## NAD(P)-binding domain-containing protein (CHLRE_06g279850v5), Chlamydomonas reinhardtii

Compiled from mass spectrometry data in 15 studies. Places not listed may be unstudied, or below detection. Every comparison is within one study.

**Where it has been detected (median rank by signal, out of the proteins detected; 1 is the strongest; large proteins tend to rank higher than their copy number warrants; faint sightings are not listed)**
cultured cells; no. 1300 of 2700 (15 studies, middle half 1100 to 1500)

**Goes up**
Chlamydomonas reinhardtii CC-4349 cells grown photoautotrophically; very low CO2 (24 h) vs high CO2, in wild type: 1.5-fold (n=6)
Chlamydomonas reinhardtii CC-4349 cells grown photoautotrophically; very low CO2 (24 h) vs high CO2, in CP12 deletion mutant: 1.7-fold (n=6)